**ups1 Uroporphyrinogen-III synthase, Schizosaccharomyces pombe [P87214]**

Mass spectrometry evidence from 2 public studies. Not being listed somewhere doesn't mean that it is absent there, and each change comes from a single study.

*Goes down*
• thiamine (3 h, slp1 repression) vs no thiamine (3 h), in fission yeast p41-nmt1:slp1 cells grown in EMM: 1.5x (n=4)
• phosphate-free medium for 8 h vs before starvation, in Schizosaccharomyces pombe whole-cell lysates: 1.4x
• phosphate-free medium for 12 h vs before starvation, in Schizosaccharomyces pombe whole-cell lysates: 1.3x
• phosphate-free medium for 24 h vs before starvation, in Schizosaccharomyces pombe whole-cell lysates: 1.7x